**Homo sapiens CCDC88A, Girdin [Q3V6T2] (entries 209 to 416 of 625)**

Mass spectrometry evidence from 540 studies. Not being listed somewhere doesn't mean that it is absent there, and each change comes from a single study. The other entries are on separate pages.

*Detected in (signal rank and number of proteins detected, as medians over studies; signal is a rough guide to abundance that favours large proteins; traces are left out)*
* HL-60 cells: #2700 of 5700 (3 studies, 2500 to 2900)
* chronic lymphocytic leukemia cells: #2200 of 3800 (3 studies, 1100 to 2300)
* OCI-AML2 cells: #2600 of 5200 (2 studies, 2400 to 2800)
* lymphoma cell lines: #3400 of 9100 (1 study)
* glioblastoma tumor: #2000 of 3100 (1 study)
* H9 embryonic stem cells: #2400 of 4600 (1 study)
* Huh7 cells (Homo sapiens with SARS coronavirus): #2900 of 6500 (1 study)
* A549-hACE2 cells: #3000 of 6700 (1 study)
* brain: #2500 of 4900 (4 studies, 520 to 2900)
* cultured cancer cells: #3300 of 8300 (1 study)
* SW1990 cells: #3100 of 7000 (1 study)
* iPSC-derived myoblasts: #2800 of 5700 (1 study)
* blood platelets: #2400 of 4100 (1 study)
* retinal pigment epithelium: #3100 of 7100 (1 study)
* PC-3 cells: #3200 of 7500 (4 studies, 2400 to 5100)
* circulating osteoprogenitor cells: #2000 of 2900 (1 study)
* dermal lymphatic endothelial cells: #2500 of 4600 (1 study)
* Huh7 cells: #3400 of 8200 (5 studies, 2200 to 5000)
* Kasumi-1 cells: #2500 of 4500 (3 studies, 2200 to 3200)
* induced pluripotent stem cells: #3300 of 7800 (10 studies, middle half 2500 to 4400)
* AC16 cells (Homo sapiens with Severe acute respiratory syndrome coronavirus 2): #2500 of 4400 (1 study)
* differentiated neural progenitor cells: #2900 of 5900 (1 study)
* LS180 cells: #4000 of 11000 (1 study)
* MM.1S cells: #2800 of 5300 (2 studies, 2400 to 3200)
* cerebral organoids: #3100 of 6500 (6 studies, 1800 to 4000)
* THP-1 cells: #3000 of 6000 (8 studies, middle half 2600 to 3400)
* ERα-CALUX cells: #2600 of 4700 (1 study)
* SUM159PT cells: #3000 of 6200 (2 studies, 2900 to 3200)
* dermal microvascular endothelial cells: #3200 of 6700 (2 studies, 2300 to 4000)
* articular chondrocytes: #3300 of 7200 (1 study)
* BJ-5ta cells: #3100 of 6400 (1 study)
* tumor pericytes: #2900 of 5600 (1 study)
* T2 cells: #2700 of 4700 (1 study)
* HEK293T cells: #3200 of 6800 (14 studies, middle half 2500 to 4900)
* blood neutrophils: #2500 of 3900 (2 studies, 1500 to 3400)
* HepAD38 cells: #2600 of 4400 (1 study)
* tumor: #3100 of 6200 (1 study)
* aortic smooth muscle cells: #2900 of 5300 (1 study)
* U2OS cells: #3300 of 7000 (10 studies, middle half 2400 to 4500)
* HAP1 cells: #3400 of 7100 (9 studies, middle half 2900 to 3900)
* fibroblasts (Homo sapiens with Human betaherpesvirus 5): #3300 of 6900 (1 study)
* N/TERT-1 keratinocytes: #3300 of 6900 (1 study)
* TT cells: #3600 of 8100 (1 study)
* K562 cells: #3400 of 6900 (15 studies, middle half 2500 to 4000)
* cervical squamous cell carcinoma cells: #3200 of 6300 (1 study)
* H1299 cells: #3500 of 7500 (2 studies, 2600 to 4400)
* stem cell-derived cardiomyocyte aggregates: #2600 of 4000 (1 study)
* neural stem cells: #3700 of 8400 (2 studies, 2800 to 4600)
* Huh7 cells (Homo sapiens with Severe acute respiratory syndrome coronavirus 2): #3500 of 7600 (1 study)
* pancreatic tumor: #3700 of 8200 (2 studies, 3400 to 4000)
* perirhinal cortex: #2900 of 4900 (1 study)
* WM239A cells: #3500 of 7200 (1 study)
* PANC-1 cells: #3500 of 7200 (4 studies, 1300 to 4300)
* SK-N-SH cells (Homo sapiens with Severe acute respiratory syndrome coronavirus 2): #2800 of 4600 (1 study)
* Mast97 cells: #3900 of 8700 (1 study)
* dermal fibroblasts: #2900 of 4900 (4 studies, 1600 to 3300)
* LP-1 cells: #3700 of 8100 (1 study)
* OVCAR-3 cells: #3600 of 7300 (1 study)
* Calu-3 cells (Homo sapiens with Severe acute respiratory syndrome coronavirus 2): #3600 of 7400 (2 studies, 2600 to 4600)
* metastatic pancreatic ductal adenocarcinoma tumor: #3500 of 7000 (1 study)
* hepatic stellate cells: #3400 of 6400 (1 study)
* HepG2 cells: #3700 of 7800 (10 studies, middle half 2800 to 4400)
* HEK293 cells: #3600 of 7100 (19 studies, middle half 2200 to 4000)
* CHME3 cells: #2600 of 3800 (1 study)
* skin fibroblasts: #3400 of 6400 (2 studies, 1800 to 4900)
* U-87 MG cells: #3600 of 7400 (1 study)
* NCI-H1975 cells: #3800 of 7900 (1 study)
* MDA-MB-468 cells: #4500 of 11000 (1 study)
* HPNE cells: #3000 of 4900 (1 study)
* 293T cells: #3700 of 7600 (1 study)
* KCNR cells: #4000 of 8700 (1 study)
* cholangiocytes: #3700 of 7500 (1 study)
* 293T cells (Homo sapiens with Severe acute respiratory syndrome coronavirus 2): #3800 of 7600 (1 study)
* MV4-11 cells: #3600 of 6700 (4 studies, 2500 to 5700)
* A549 cells (Homo sapiens with Influenza B virus): #3200 of 5300 (1 study)
* LPS141 cells: #3600 of 6600 (1 study)
* SK-MEL-2 cells: #3900 of 8000 (1 study)
* 451Lu cells: #2800 of 4000 (1 study)
* HSMM-C3 cells: #2800 of 4100 (1 study)
* brainstem: #2800 of 4000 (1 study)
* neural progenitor cells: #3600 of 6700 (2 studies, 3200 to 4100)
* Huh1 cells: #3400 of 5900 (2 studies, 1300 to 5600)
* PNT1A cells: #3200 of 5300 (1 study)
* tumor-associated macrophages: #3000 of 4700 (2 studies, 1700 to 4400)
* trophoblast stem cells: #2900 of 4400 (1 study)
* stem cell-derived cerebral organoids: #3300 of 5600 (1 study)
* iPSC-derived macrophages: #3000 of 4500 (4 studies, 1100 to 3800)
* BT40 cells: #3100 of 4600 (1 study)
* RCC4 cells: #3600 of 6300 (1 study)
* LM3 cells: #3300 of 5300 (1 study)
* glioblastoma cells: #3900 of 7200 (3 studies, 1700 to 5600)
* ovarian tumor: #3800 of 6800 (2 studies, 3200 to 4300)
* liver: #3800 of 7000 (2 studies, 3800 to 3900)
* QBI-293 cells: #3800 of 7000 (1 study)
* SNU-387 cells: #3700 of 6300 (2 studies, 2500 to 4800)
* 2-cell embryo: #3600 of 6100 (1 study)
* JeKo-1 cells: #3400 of 5500 (1 study)
* A375 cells: #3600 of 6000 (7 studies, 2300 to 4300)
* melanoma: #4000 of 7400 (2 studies, 3800 to 4200)
* left atrium: #3400 of 5300 (1 study)
* MOLM-13 cells: #4100 of 7600 (2 studies, 2600 to 5600)
* substantia nigra: #3400 of 5200 (1 study)
* HEK293T cells (Homo sapiens with Severe acute respiratory syndrome coronavirus 2): #3400 of 5200 (1 study)
* MAST109 cells: #4400 of 8700 (1 study)
* U251 cells: #3800 of 6600 (2 studies, 2600 to 5100)
* iPSC-derived cardiac cells: #3900 of 6800 (1 study)
* T47D cells: #3900 of 6900 (1 study)
* HCT116 cells: #4000 of 7100 (6 studies, 2600 to 5100)
* Jurkat cells: #4100 of 7500 (5 studies, 850 to 5600)
* Flp-In 293 cells: #4200 of 7700 (1 study)
* adrenal gland: #4000 of 6900 (2 studies, 2800 to 5200)
* pancreatic cancer cells: #4000 of 7000 (2 studies, 2900 to 5100)
* SW620 cells: #4200 of 7900 (1 study)
* LGG275 astrocytoma cells: #3500 of 5300 (1 study)
* cultured adipocytes: #3700 of 6000 (1 study)
* RPMI 8226 cells: #3400 of 4900 (1 study)
* 22Rv1 cells: #3500 of 5100 (2 studies)
* HFF-1 cells (Homo sapiens with Human betaherpesvirus 5): #3500 of 5100 (1 study)
* astrocytes (Homo sapiens with Severe acute respiratory syndrome coronavirus 2): #3600 of 5600 (1 study)
* Merkel cell carcinoma xenograft tumor (Homo sapiens with Mus musculus): #5000 of 11000 (1 study)
* astrocytes (Homo sapiens with Human immunodeficiency virus 1 with Severe acute respiratory syndrome coronavirus 2): #3600 of 5600 (1 study)
* MEG-01 cells: #4200 of 7300 (2 studies, 3600 to 4800)
* AC16 cells: #3900 of 6500 (2 studies, 3700 to 4200)
* LS174T cells: #3800 of 6000 (1 study)
* skull: #3500 of 5100 (1 study)
* pancreatic neuroendocrine neoplasm: #4100 of 7000 (1 study)
* HFF-1 cells: #4200 of 7200 (2 studies, 3300 to 5100)
* A2780 cells: #4200 of 7300 (1 study)
* HMC3 cells: #4600 of 8100 (2 studies, 4400 to 4700)
* T24 cells: #4500 of 7700 (2 studies, 3400 to 5500)
* EGI-1 cells: #3900 of 5800 (1 study)
* leukemic stem/progenitor cells: #4500 of 7800 (1 study)
* DU145 cells: #4000 of 6000 (1 study)
* astrocytes: #3800 of 5600 (1 study)
* A549 cells (Homo sapiens with Human adenovirus C serotype 5): #3800 of 5600 (1 study)
* mobilized peripheral blood CD34+ cells: #4700 of 8300 (1 study)
* head and neck squamous cell carcinoma tumor: #5000 of 9200 (1 study)
* brain endothelial cells: #4800 of 8500 (1 study)
* vertebra: #4000 of 5700 (1 study)
* H460 cells: #4300 of 6500 (1 study)
* BLM cells: #4600 of 7700 (1 study)
* colorectal tumor: #5300 of 10000 (1 study)
* BE(2)-C cells: #4600 of 7400 (1 study)
* HUVEC: #4900 of 8500 (3 studies, 2000 to 5100)
* BT-20 cells: #4800 of 8100 (1 study)
* glioma stem cells: #4900 of 8500 (2 studies, 3400 to 6500)
* Flp-In T-REx 293 cells: #4900 of 8300 (1 study)
* lung endothelial cells: #5000 of 8500 (1 study)
* A431 cells: #4800 of 7900 (1 study)
* SW480 cells: #4900 of 8200 (2 studies, 3900 to 5900)
* KM12SM cells: #4500 of 6700 (1 study)
* umbilical vein endothelial cells: #4400 of 6500 (1 study)
* kidney endothelial cells: #5100 of 8500 (1 study)
* Calu-3 cells: #4800 of 7400 (1 study)
* endothelial colony forming cells: #5200 of 8300 (1 study)
* iPSC-derived cardiomyocytes: #5300 of 8600 (2 studies, 4300 to 6300)
* aortic endothelial cells: #5300 of 8600 (1 study)
* liver endothelial cells: #5300 of 8400 (1 study)
* T-REx-293 cells: #5500 of 8900 (1 study)
* HMy2.C1R cells: #5100 of 7700 (1 study)
* placenta barrier model: #4900 of 7000 (1 study)
* IMR-90 cells: #5100 of 7500 (1 study)
* cardiac endothelial cells: #5400 of 8400 (1 study)
* blood outgrowth endothelial cells: #5500 of 8300 (1 study)
* SNU-C5 cells (Homo sapiens with Escherichia coli): #6400 of 9100 (1 study)

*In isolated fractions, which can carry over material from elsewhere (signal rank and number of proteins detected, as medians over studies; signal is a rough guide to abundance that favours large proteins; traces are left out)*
* T47D cells, mitochondria: #220 of 2100 (1 study)
* MDA-MB-231 cells, mitochondria: #260 of 2100 (1 study)
* fibroblasts, cytosol: #610 of 6100 (1 study)
* fibroblasts, cytosol (Homo sapiens with Murine respirovirus): #640 of 5900 (1 study)
* MCF-12F cells, mitochondria: #460 of 2100 (1 study)
* cerebral cortex, synaptoneurosomes: #760 of 5400 (1 study)
* Jurkat cells, extracellular vesicles: #760 of 4600 (1 study)
* Huh7 cells, cytoplasm: #860 of 5700 (1 study)
* fibroblasts, organelles (Homo sapiens with Murine respirovirus): #940 of 6700 (1 study)
* spinal cord, synaptoneurosomes: #940 of 5500 (1 study)
* fibroblasts, organelles: #1100 of 6700 (1 study)
* HEK293T cells, microsomes: #1200 of 6400 (1 study)
* K562 cells, NP-40-soluble fraction: #1200 of 5400 (1 study)
* Huh7 cells, nucleus: #1200 of 4200 (1 study)
* angular gyrus, sarkosyl-insoluble fraction: #1800 of 7500 (1 study)

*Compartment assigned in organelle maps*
* cytosol, including cytoskeleton: HCC827 cells, NCI-H322 cells
* cytosol: NCI-H2009 cells, SGBS preadipocytes

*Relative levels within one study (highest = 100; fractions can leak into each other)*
* soft tissue cancer cell lines 100, autonomic ganglia cancer cell lines 99, pleura cancer cell lines 86, thyroid cancer cells 86, down to large intestine cancer cell lines 28
* HCC1569 cells 100, BT-549 cells 77, HCC1937 cells 51, HCC1187 cells 42, down to SK-BR-3 cells 19
* MDA-MB-157 cells 100, CAL-51 cells 71, HCC1143 cells 62, HCC38 cells 55, down to T47D cells 20
* MDA-MB-231 cells 100, HCC1937 cells 67, BT-549 cells 55, HCC1599 cells 49, down to HCC2157 cells 29
* induced pluripotent stem cells 100, RKO cells 54, HT-29 cells 23
* Mono-Mac-6 cells 100, SIG-M5 cells 100, MM6 cells 95, UT-7 cells 94, down to Kasumi-1 cells 43
* MN-60 cells 100, NALM-16 cells 59, NALL-1 cells 51, COG-LL-319h cells 47, down to TALL-104 cells 9
* KARPAS-45 cells 100, LC4-1 cells 48, NALM-16 cells 47, PF-382 cells 37, down to Kasumi-10 cells 9
* COR-L24 cells 100, TT cells 78, KYSE-270 cells 8, SU.86.86 cells 6
* RPE1 cells 100, U2OS cells 81, HEK293T cells 57, HCT116 cells 15
* NCI-H2030 cells 100, LPS141 cells 81, K562 cells 80, NCI-H1975 cells 64, down to SK-MEL-147 cells 20
* PANC-1 cells 100, AsPC-1 cells 62, MIA PaCa-2 cells 45, HPAC cells 34, down to Panc 10.05 cells 2

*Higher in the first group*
* human A1847 ovarian cancer cells; dBET6-resistant vs parental: 1.6-fold (n=4)
* primary B cells isolated from human peripheral blood and cultured; EBV infection (4 days) vs uninfected: 2.2-fold (n=3)
* primary B cells isolated from human peripheral blood and cultured; EBV infection (7 days) vs uninfected: 2.9-fold (n=3)
* primary B cells isolated from human peripheral blood and cultured; EBV infection (14 days) vs uninfected: 3.4-fold (n=3)
* primary B cells isolated from human peripheral blood and cultured; EBV infection (28 days) vs uninfected: 3.8-fold (n=3)
* human cerebral organoids derived from stem cells; day 70 vs day 0 of differentiation: 1.4-fold (n=4)
* human cerebral organoids derived from stem cells; day 120 vs day 0 of differentiation: 1.4-fold (n=4)
* 10-week cortical organoids differentiated from human induced pluripotent stem cells vs human induced pluripotent stem cells (UCLiOO017-A-1 line); cortical organoids (IDMA medium) vs undifferentiated iPSCs: 2.4-fold (n=3)
* human neural stem cells differentiated in culture for 14 days vs human neural stem cells in culture; 14 days of differentiation (PBS) vs undifferentiated: 1.9-fold (n=3)
* patient-derived GNS166 glioma stem cells cultured as adherent neural stem cell cultures; 5 µM FRB44 vs untreated: 1.7-fold (n=4)
* patient-derived GNS166 glioma stem cells cultured as adherent neural stem cell cultures; 5 µM FRB56 vs untreated: 1.7-fold (n=4)
* human HCC827 lung adenocarcinoma cells; gefitinib-resistant HCC827/GR vs parental HCC827: 1.5-fold (n=3)
* human hiPSC-derived Ngn2-induced neurons vs human hiPSCs; Ngn2-induced neurons (18 days) vs hiPSCs: 6.4-fold (n=2)
* H9 human embryonic stem cells differentiating into induced neurons by NGN2 induction; day 2 vs day 0 of neuronal differentiation: 1.4-fold (n=2)